Cricetulus griseus Scpep1 – Carboxypeptidase

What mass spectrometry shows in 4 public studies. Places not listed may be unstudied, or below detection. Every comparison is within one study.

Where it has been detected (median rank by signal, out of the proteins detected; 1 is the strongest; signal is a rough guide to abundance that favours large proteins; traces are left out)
CHO-K1 cells — rank 860 of 4400 (3 studies, 810 to 3800)
CHO-K1GS cells — rank 1300 of 4700 (1 study)

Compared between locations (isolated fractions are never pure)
small extracellular vesicles vs microvesicles, late death phase [Cricetulus griseus CHO-K1 cells]: quantified only in EV late death (n=2)
small extracellular vesicles vs soluble host cell protein, late death phase [Cricetulus griseus CHO-K1 cells]: quantified only in EV late death (n=2)